**GLYMA_20G187100 – HMA domain-containing protein, Glycine max**

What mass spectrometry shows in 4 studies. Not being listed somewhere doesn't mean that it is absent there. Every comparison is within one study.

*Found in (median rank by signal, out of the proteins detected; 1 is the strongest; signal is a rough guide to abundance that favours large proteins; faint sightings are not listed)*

- alternative protein food	rank 1100 of 4300 (1 study)
- radicle	rank 1100 of 3100 (1 study)
- leaf	rank 1100 of 1900 (1 study)
- root	rank 2000 of 5500 (1 study)

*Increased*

- roots including hypocotyl of 4-day-old soybean seedlings, flooding-tolerant mutant line | flooding (2 days) vs non-flooded, in mutant line | 1.7x (n=3)